## Transcriptional corepressor LEUNIG (LUG), Arabidopsis thaliana

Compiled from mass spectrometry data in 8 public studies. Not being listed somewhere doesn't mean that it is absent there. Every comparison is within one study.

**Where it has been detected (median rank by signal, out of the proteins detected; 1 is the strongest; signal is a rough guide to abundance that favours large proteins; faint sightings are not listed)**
- whole plant: rank 4600 of 10000 (1 study)

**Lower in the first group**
- 24 h white light vs 0 h (etiolated) — whole seedlings of Arabidopsis thaliana Col-0 grown 3 days in the dark — 1.6x (n=3)
- 72 h white light vs 0 h (etiolated) — whole seedlings of Arabidopsis thaliana Col-0 grown 3 days in the dark — 2.4x (n=3)
- 96 h white light vs 0 h (etiolated) — whole seedlings of Arabidopsis thaliana Col-0 grown 3 days in the dark — 2.7x (n=3)

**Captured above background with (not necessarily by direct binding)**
- MORC7-FLAG pull-down vs wild-type control without FLAG — anti-FLAG pull-downs from flower buds of Arabidopsis thaliana — quantified only in MORC7-FLAG (n=4)
- FAMA-TurboID-Venus vs nuclear TurboID-YFP-NLS, both with 50 µM biotin for 3 h — streptavidin pull-downs from 5-day-old Arabidopsis thaliana seedlings — 3.3x (n=3)
- GBPL3-TurboID-3HA pull-down vs wild-type control pull-down — streptavidin pull-downs from biotin-treated 7-day-old Arabidopsis thaliana seedlings — quantified only in GBPL3 bait (n=2)
- ACINUSΔRSB-TurboID vs TurboID-YFP control — streptavidin pull-downs from 10-day-old Arabidopsis thaliana seedlings — 3.1x (n=3)
- RGA-TurboID pull-down vs GFP-TurboID control — streptavidin pull-downs from Arabidopsis thaliana seedlings expressing RGA-TurboID vs streptavidin pull-downs from Arabidopsis thaliana seedlings expressing GFP-TurboID — 19x (n=3)
- CHR4 pull-down vs YFP alone — GFP-trap pull-downs from nuclei of Arabidopsis thaliana shoot tissue — 3.9x (n=3)